## Drosophila melanogaster Peripheral plasma membrane protein CASK (CASK)

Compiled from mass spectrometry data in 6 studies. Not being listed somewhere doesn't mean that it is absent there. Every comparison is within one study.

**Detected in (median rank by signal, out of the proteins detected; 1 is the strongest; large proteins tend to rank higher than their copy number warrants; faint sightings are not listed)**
head	#810 of 5300 (3 studies, 430 to 1100)
S2R+ cells	#2600 of 4200 (1 study)
prepupa	#4100 of 6900 (1 study)

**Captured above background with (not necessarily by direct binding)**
anti-BRP immunoprecipitation vs IgG control, in immunoprecipitates from synaptosome preparations of adult Drosophila melanogaster heads: 67x (n=4)